Bos taurus PAM16 (Mitochondria-associated granulocyte macrophage CSF-signaling molecule) [F2Z4I9]

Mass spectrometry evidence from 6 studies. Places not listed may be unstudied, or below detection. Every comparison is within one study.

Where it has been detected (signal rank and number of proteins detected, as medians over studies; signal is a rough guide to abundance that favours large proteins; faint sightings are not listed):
• sperm [#1000 of 2100 (2 studies, 930 to 1100)]
• blastocyst [#1400 of 2300 (1 study)]
• myoblasts [#2300 of 4800 (1 study)]
• kidney [#3500 of 5200 (1 study)]

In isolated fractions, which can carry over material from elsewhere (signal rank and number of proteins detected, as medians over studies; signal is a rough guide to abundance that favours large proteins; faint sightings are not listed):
• heart, mitochondria [#310 of 3500 (1 study)]